Phosphatidylinositol 5-phosphate 4-kinase type-2 beta (PIP4K2B), Homo sapiens (entries 1 to 266 of 533)

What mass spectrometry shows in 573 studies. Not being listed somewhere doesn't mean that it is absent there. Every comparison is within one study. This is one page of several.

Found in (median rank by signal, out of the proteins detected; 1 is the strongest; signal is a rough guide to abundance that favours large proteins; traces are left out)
- premotor cortex  rank 420 of 3700 (1 study)
- middle temporal gyrus  rank 400 of 3200 (1 study)
- sensorimotor cortex  rank 430 of 3200 (1 study)
- prefrontal cortex  rank 580 of 5000 (2 studies, 550 to 620)
- cerebral cortex  rank 790 of 5500 (5 studies, 460 to 1200)
- perirhinal cortex  rank 770 of 4900 (1 study)
- skin-derived mast cells  rank 770 of 4100 (1 study)
- K029A cells  rank 990 of 6600 (1 study)
- entorhinal cortex  rank 860 of 4800 (1 study)
- frontal cortex  rank 750 of 3700 (5 studies, 420 to 1800)
- temporal cortex  rank 880 of 4800 (2 studies, 800 to 960)
- bone marrow-derived mesenchymal stromal cells  rank 330 of 650 (1 study)
- CA1 region of hippocampus  rank 960 of 5300 (1 study)
- parietal cortex  rank 800 of 3700 (1 study)
- hippocampal graft (Homo sapiens with Mus musculus)  rank 1200 of 7600 (1 study)
- iPSC-derived dopaminergic neurons  rank 1300 of 8800 (1 study)
- hippocampus  rank 900 of 4100 (4 studies, 590 to 1000)
- occipital cortex  rank 870 of 3800 (1 study)
- Purkinje cells  rank 830 of 3400 (1 study)
- valve interstitial cells  rank 1200 of 7600 (1 study)
- platelets  rank 880 of 3600 (2 studies, 750 to 1000)
- temporal lobe  rank 910 of 3800 (1 study)
- renal proximal tubular epithelial cells (Homo sapiens with BK polyomavirus)  rank 1300 of 7500 (1 study)
- renal proximal tubular epithelial cells  rank 1300 of 7500 (1 study)
- peripheral blood mononuclear cells  rank 1200 of 6300 (3 studies, 1100 to 1400)
- medulla oblongata  rank 850 of 2900 (1 study)
- substantia nigra  rank 1100 of 4800 (3 studies, 780 to 1300)
- Mast97 cells  rank 1500 of 8700 (1 study)
- KCNR cells  rank 1600 of 8700 (1 study)
- neurons  rank 1300 of 5800 (1 study)
- dorsolateral prefrontal cortex  rank 940 of 2800 (1 study)
- cerebellum  rank 1100 of 3700 (5 studies, 680 to 1600)
- brain  rank 1200 of 4700 (5 studies, 410 to 1700)
- cortical organoids  rank 1300 of 4900 (4 studies, 840 to 1800)
- iPSC-derived neurons  rank 1500 of 6900 (5 studies, 840 to 2200)
- BT-474 cells  rank 1500 of 6100 (3 studies, 820 to 3000)
- MAST109 cells  rank 1800 of 8700 (1 study)
- pluripotent stem cell-derived neurons  rank 1200 of 4100 (1 study)
- LGG275 astrocytoma cells  rank 1400 of 5300 (1 study)
- amygdala  rank 810 of 1700 (1 study)
- telencephalic organoids  rank 1500 of 5900 (1 study)
- spleen  rank 1100 of 3200 (1 study)
- urothelial cells (Homo sapiens with BK polyomavirus)  rank 1700 of 7500 (1 study)
- NALM-6 cells  rank 1800 of 8100 (1 study)
- coronary artery smooth muscle cells  rank 1300 of 4000 (1 study)
- urothelial cells  rank 1700 of 7500 (1 study)
- iPSC-derived midbrain dopaminergic neurons  rank 1700 of 6800 (2 studies, 1500 to 1900)
- MRC-5 cells  rank 1600 of 5900 (1 study)
- cerebral organoids  rank 1600 of 6100 (7 studies, 970 to 2200)
- differentiated neural progenitor cells  rank 1600 of 5900 (1 study)
- foreskin fibroblasts  rank 1800 of 7200 (1 study)
- double-positive cells  rank 1600 of 5800 (1 study)
- fibroblasts (Homo sapiens with Murine respirovirus)  rank 1900 of 7300 (1 study)
- MRC-5 cells (Homo sapiens with Simian adenovirus Y25 with Severe acute respiratory syndrome coronavirus 2)  rank 1700 of 5900 (1 study)
- midbrain organoids  rank 1400 of 4400 (2 studies, 800 to 2100)
- olfactory bulb  rank 1200 of 3000 (2 studies, 1200 to 1300)
- medulloblastoma tumor  rank 2000 of 8300 (1 study)
- white matter  rank 1100 of 2600 (5 studies, 430 to 1700)
- fibroblasts (Homo sapiens with Human betaherpesvirus 5)  rank 1800 of 6900 (1 study)
- high-grade glioma  rank 1500 of 4600 (1 study)
- SEM cells  rank 2000 of 8100 (1 study)
- A-498 cells  rank 2000 of 7400 (1 study)
- HEK293T cells (Homo sapiens with Severe acute respiratory syndrome coronavirus 2)  rank 1700 of 5200 (1 study)
- HFFF-TERT fibroblasts  rank 1900 of 6900 (2 studies, 1600 to 2300)
- brain organoids (Homo sapiens with Oropouche virus)  rank 1700 of 5200 (1 study)
- frontal lobe  rank 1300 of 3000 (1 study)
- HT-29 cells  rank 2300 of 9100 (3 studies, 2200 to 3500)
- iPSC-derived cortical neurons  rank 1800 of 5500 (2 studies, 830 to 2800)
- HFFF-TERT fibroblasts (Homo sapiens with Vaccinia virus)  rank 2000 of 6900 (2 studies, 1700 to 2300)
- GSC456 glioblastoma stem cells  rank 2100 of 7000 (1 study)
- kidney tubular epithelial cells  rank 2400 of 9200 (1 study)
- WaGa cells (Homo sapiens with Merkel cell polyomavirus)  rank 1600 of 4200 (1 study)
- blood platelets  rank 1600 of 4100 (1 study)
- LX-2 cells  rank 2200 of 7300 (2 studies, 1700 to 2600)
- HFFF-TERT fibroblasts (Homo sapiens with human cytomegalovirus)  rank 1900 of 5800 (1 study)
- OVCAR-8 cells  rank 2100 of 6600 (1 study)
- lentoid bodies  rank 2400 of 8700 (1 study)
- skin tumor  rank 2100 of 6500 (1 study)
- synovial fibroblasts  rank 2000 of 6000 (1 study)
- LNCaP AI cells  rank 2100 of 6700 (1 study)
- medulloblastoma  rank 2300 of 7700 (2 studies, 2000 to 2600)
- JJN-3 cells  rank 2400 of 8400 (1 study)
- induced neurons  rank 2000 of 5900 (5 studies, 1100 to 2700)
- cortical neurons  rank 1200 of 2200 (1 study)
- dentate gyrus  rank 1800 of 4900 (1 study)
- KGN cells  rank 1800 of 4600 (2 studies, 1300 to 2200)
- glioblastoma tumor  rank 1500 of 3100 (1 study)
- Merkel cell carcinoma xenograft tumor (Homo sapiens with Mus musculus)  rank 2700 of 11000 (1 study)
- iPSC-derived retinal pigment epithelium  rank 2300 of 7600 (1 study)
- HFFF-TERT fibroblasts (Homo sapiens with Human betaherpesvirus 5)  rank 2200 of 7000 (2 studies, 2200 to 2300)
- HMy2.C1R cells  rank 2400 of 7700 (1 study)
- right atrial appendage  rank 1700 of 3900 (1 study)
- podocytes  rank 1500 of 2900 (1 study)
- lung  rank 2200 of 6700 (4 studies, 1700 to 3700)
- MEG-01 cells  rank 2300 of 7300 (2 studies, 1400 to 3200)
- breast tumor  rank 2200 of 6700 (1 study)
- THP-1 macrophages (Homo sapiens with Vaccinia virus)  rank 2300 of 7200 (1 study)
- CD4+ CAR-T cells  rank 2000 of 5100 (1 study)
- HaCaT cells (Homo sapiens with Human alphaherpesvirus 1)  rank 2100 of 5800 (1 study)
- neutrophils  rank 2000 of 5000 (1 study)
- AML cells  rank 2200 of 5800 (2 studies, 2100 to 2200)
- BT40 cells  rank 1900 of 4600 (1 study)
- skeletal muscle  rank 1800 of 3900 (4 studies, 1700 to 2000)
- left atrium  rank 2100 of 5300 (1 study)
- Ewing sarcoma cells  rank 2500 of 7300 (1 study)
- fibroblasts  rank 2400 of 7000 (4 studies, 1200 to 3400)
- cortical plate  rank 1500 of 2600 (1 study)
- iPSC-derived astrocytes (Homo sapiens with JC polyomavirus)  rank 2500 of 7600 (1 study)
- brainstem  rank 1900 of 4000 (1 study)
- BT-549 cells  rank 2500 of 7000 (3 studies, 1700 to 2600)
- bone marrow mesenchymal stromal cells  rank 2300 of 5800 (1 study)
- neural progenitor cells  rank 2500 of 7300 (3 studies, 2200 to 2900)
- neural stem cells  rank 2800 of 8400 (2 studies, 2700 to 2800)
- UM-UC-3 cells  rank 2200 of 5200 (1 study)
- iPSC-derived microglia  rank 2500 of 6700 (2 studies, 1700 to 3300)
- meninges  rank 1600 of 2800 (2 studies, 1500 to 1700)
- BJ fibroblasts  rank 1500 of 2500 (1 study)
- hepatic stellate cells  rank 2400 of 6400 (1 study)
- lymphoma cell lines  rank 2900 of 9100 (1 study)
- skeletal muscle fibers  rank 1700 of 3200 (1 study)
- RC-K8 cells  rank 2700 of 7800 (1 study)
- RPE1 cells  rank 2200 of 5100 (2 studies, 1700 to 2700)
- memory T cells  rank 2300 of 5500 (1 study)
- sperm  rank 2500 of 6800 (2 studies, 2000 to 3100)
- iPSC-derived neural cells  rank 2800 of 8300 (1 study)
- osteoblasts  rank 2600 of 7100 (1 study)
- Jurkat cells  rank 2600 of 6700 (10 studies, middle half 2400 to 3900)
- right atrium  rank 2300 of 5200 (2 studies, 2100 to 2400)
- testis  rank 2400 of 5700 (1 study)
- bone marrow mesenchymal stem cells  rank 2600 of 7100 (1 study)
- intermediate monocytes  rank 2000 of 4100 (1 study)
- Ewing sarcoma xenograft tumors (Homo sapiens with Mus musculus)  rank 2400 of 5600 (1 study)
- MFM223 and MDA-MB-231 cells  rank 2700 of 6900 (1 study)
- blood neutrophils  rank 2300 of 5000 (1 study)
- iPSC-derived astrocytes  rank 2700 of 6800 (4 studies, 1500 to 4500)
- embryoid bodies  rank 2700 of 7200 (1 study)
- iPSC-derived macrophages  rank 2300 of 5300 (1 study)
- RCC4 cells  rank 2600 of 6300 (1 study)
- femoral artery  rank 2000 of 3600 (1 study)
- liver sinusoidal endothelial cells  rank 2700 of 6800 (1 study)
- Ishikawa cells  rank 2700 of 6800 (1 study)
- SH-SY5Y cells  rank 2800 of 7500 (12 studies, middle half 2100 to 3100)
- pancreatic β-like cell spheroids  rank 1600 of 2400 (1 study)
- trophectoderm stem cells  rank 1800 of 3000 (1 study)
- A549 cells (Homo sapiens with Severe acute respiratory syndrome coronavirus 2)  rank 2600 of 6000 (2 studies, 2000 to 3100)
- iPSC-derived neuronal cells  rank 2900 of 7600 (1 study)
- NLF cells  rank 2000 of 3600 (1 study)
- NCI-H929 cells  rank 3100 of 8500 (1 study)
- fibroblasts (Homo sapiens with human cytomegalovirus)  rank 2700 of 6600 (1 study)
- U-87 MG cells  rank 2900 of 7400 (3 studies, 1700 to 3100)
- left ventricle  rank 2500 of 5000 (5 studies, 2200 to 4200)
- OE33 cells  rank 2600 of 5500 (1 study)
- AsPC-1 cells  rank 2900 of 6700 (1 study)
- iPSC-derived endothelial cells  rank 2900 of 6700 (1 study)
- T47D cells  rank 2600 of 5300 (4 studies, 2200 to 3100)
- A549-hACE2 cells  rank 2900 of 6700 (1 study)
- KBM-7 cells  rank 3100 of 7500 (1 study)
- A549-hACE2 cells (Homo sapiens with Severe acute respiratory syndrome coronavirus 2)  rank 2900 of 6700 (1 study)
- T cells  rank 2500 of 5100 (3 studies, 1500 to 3300)
- HFF-1 cells  rank 3000 of 7200 (2 studies, 2900 to 3100)
- pheochromocytoma cells  rank 2100 of 3600 (1 study)
- CHME3 cells  rank 2200 of 3800 (1 study)
- A549 cells (Homo sapiens with Influenza A virus)  rank 3400 of 8800 (2 studies, 3200 to 3500)
- SK-N-BE(2)-C cells  rank 2500 of 4700 (1 study)
- bronchial epithelial cells (Homo sapiens with Severe acute respiratory syndrome coronavirus 2)  rank 2600 of 5400 (1 study)
- low-density neutrophils  rank 2000 of 3100 (1 study)
- mobilized peripheral blood CD34+ cells  rank 3300 of 8300 (1 study)
- myocardium  rank 2800 of 6000 (1 study)
- liver spheroids  rank 2800 of 5900 (1 study)
- A549-ACE2 cells (Homo sapiens with Severe acute respiratory syndrome-related coronavirus)  rank 2800 of 5700 (1 study)
- granulosa cells  rank 2800 of 5700 (1 study)
- SUM159PT cells  rank 3000 of 6800 (2 studies)
- mesenchymal stem cells  rank 3200 of 7500 (1 study)
- neuroblastoma cells  rank 2300 of 3800 (1 study)
- choroid plexus organoids  rank 2900 of 6300 (1 study)
- meibomian gland carcinoma cells  rank 2200 of 3800 (1 study)
- CD4+ T cells  rank 3200 of 7700 (2 studies, 2600 to 3900)
- WM239A cells  rank 3100 of 7200 (1 study)
- skin mast cells  rank 2000 of 2900 (1 study)
- giant cell tumor of bone cells  rank 3100 of 7000 (1 study)
- adrenal gland  rank 3000 of 6300 (3 studies, 2500 to 3500)
- ARPE-19 cells  rank 3000 of 6600 (2 studies, 2900 to 3100)
- naive T cells  rank 2700 of 5400 (1 study)
- heart left ventricle  rank 3100 of 6800 (2 studies, 3000 to 3100)
- mitral valve  rank 2000 of 3000 (1 study)
- HLE-B3 cells  rank 2500 of 4600 (1 study)
- PANC-1 cells  rank 3300 of 7800 (3 studies, 2900 to 5400)
- CD34+ hematopoietic stem/progenitor cells  rank 3100 of 7000 (1 study)
- Ramos cells  rank 3100 of 6800 (1 study)
- ERα-CALUX cells  rank 2600 of 4700 (1 study)
- 3D bone model  rank 2200 of 3300 (1 study)
- VL-17A cells  rank 2900 of 6100 (1 study)
- MOLT-4 cells  rank 2800 of 5600 (2 studies, 2500 to 3100)
- aortic smooth muscle cells  rank 2700 of 5300 (1 study)
- bronchial epithelial cells (Homo sapiens with Severe acute respiratory syndrome-related coronavirus)  rank 2800 of 5400 (1 study)
- monocytes  rank 2400 of 3900 (1 study)
- SKOV3-IP1 cells  rank 3000 of 6300 (1 study)
- endometrium  rank 2400 of 4000 (1 study)
- MO3.13 cells  rank 2100 of 3200 (1 study)
- bronchial epithelial cells  rank 2800 of 5500 (1 study)
- HFFF2 cells  rank 3100 of 6700 (1 study)
- dermal fibroblasts  rank 2900 of 5800 (7 studies, 2400 to 5200)
- embryonic stem cells  rank 3400 of 8100 (4 studies, 1400 to 4400)
- soleus muscle  rank 2600 of 4700 (2 studies, 1900 to 3300)
- skin  rank 2500 of 4100 (2 studies, 1700 to 3200)
- kidney organoids  rank 2400 of 3800 (2 studies, 2200 to 2600)
- leukemic stem/progenitor cells  rank 3400 of 7800 (1 study)
- KMS-34 cells  rank 2600 of 4700 (1 study)
- SK-N-BE(2) cells (Homo sapiens with Human alphaherpesvirus 3)  rank 2900 of 5600 (1 study)
- stem cell-derived cardiomyocyte aggregates  rank 2400 of 4000 (1 study)
- A549 cells  rank 3300 of 7300 (17 studies, middle half 2900 to 3700)
- SK-N-BE(2) cells  rank 2900 of 5600 (1 study)
- skull  rank 2500 of 4200 (2 studies, 2100 to 3000)
- HT-1080 cells  rank 3600 of 8500 (2 studies, 2400 to 4800)
- articular chondrocytes  rank 3300 of 7200 (1 study)
- teratoma  rank 2300 of 3400 (1 study)
- myoblasts  rank 2300 of 3400 (1 study)
- GAMG cells  rank 3300 of 7000 (2 studies, 3200 to 3400)
- SK-OV-3 cells  rank 2700 of 4400 (2 studies)
- LM2 cells  rank 3500 of 7400 (1 study)
- cardiac organoids  rank 2900 of 5200 (2 studies, 2600 to 3300)
- urothelial tumoroids  rank 2500 of 3800 (1 study)
- SW1990 cells  rank 3400 of 7000 (1 study)
- cardiac endothelial cells  rank 3700 of 8400 (1 study)
- HEK293 Flp-In cells  rank 3800 of 8400 (1 study)
- HUVEC  rank 3800 of 8500 (3 studies, 3000 to 4200)
- aortic endothelial cells  rank 3200 of 6100 (2 studies, 2000 to 4500)
- NB1 cells  rank 3800 of 8300 (2 studies, 3600 to 4000)
- HepG2 cells  rank 3600 of 7700 (13 studies, middle half 3400 to 4000)
- 22Rv1 cells  rank 3200 of 6000 (3 studies, 3100 to 3800)
- RKO cells  rank 3500 of 7100 (4 studies, 2500 to 3900)
- pelvis  rank 3000 of 5400 (1 study)
- T-REx-293 cells  rank 3900 of 8900 (1 study)
- iPSC-derived cardiomyocytes  rank 3300 of 6400 (4 studies, 2400 to 4200)
- THP-1 cells  rank 3300 of 6100 (7 studies, 2300 to 4200)
- Flp-In T-REx 293 cells  rank 3800 of 8300 (1 study)
- K562 cells  rank 3500 of 7100 (13 studies, middle half 2000 to 4100)
- microglia  rank 3600 of 7200 (1 study)
- U2OS cells  rank 3600 of 7500 (6 studies, 2500 to 5600)
- KM12C cells  rank 3500 of 6800 (1 study)
- HL-60 cells  rank 3200 of 5800 (2 studies, 2500 to 3900)
- SK-MEL-28 cells  rank 4400 of 11000 (1 study)
- blood outgrowth endothelial cells  rank 3900 of 8300 (1 study)
- MelJuSo cells  rank 3500 of 6700 (1 study)
- MDA-MB-231 cells  rank 3400 of 6500 (10 studies, middle half 2700 to 4100)
- HEL cells  rank 3100 of 5500 (1 study)
- COR-L24 cells  rank 3900 of 8500 (1 study)
- organotypic epidermis  rank 3500 of 6700 (1 study)
- KM12 cells  rank 2800 of 4300 (1 study)
- liver  rank 3100 of 5100 (3 studies, 2700 to 3200)
- diffuse intrinsic pontine glioma cells  rank 2800 of 4100 (1 study)
- 143B cells  rank 2900 of 4500 (1 study)
- patient-derived glioblastoma cells  rank 2800 of 4100 (1 study)
- A549 cells (Homo sapiens with Simian adenovirus Y25 with Severe acute respiratory syndrome coronavirus 2)  rank 3500 of 6400 (1 study)
- pancreatic tumor  rank 3900 of 8200 (2 studies, 3600 to 4300)
- HAP1 cells  rank 3700 of 7200 (5 studies, 3100 to 4600)
- thoracic aorta  rank 3600 of 6800 (1 study)
- HEK293T cells  rank 3700 of 7300 (16 studies, middle half 3300 to 4800)
- osteosarcoma cells  rank 3700 of 7100 (1 study)
- luminal progenitor cells  rank 3300 of 5800 (1 study)
- liver endothelial cells  rank 4000 of 8400 (1 study)
- melanoma cells  rank 3800 of 7400 (1 study)
- Caco-2 cells  rank 3600 of 6800 (3 studies, 3600 to 4700)
- BE(2)-C cells  rank 3800 of 7400 (1 study)
- ovarian clear cell carcinoma cells  rank 3400 of 6100 (1 study)
- MM.1S cells  rank 3700 of 6900 (4 studies, 3600 to 5100)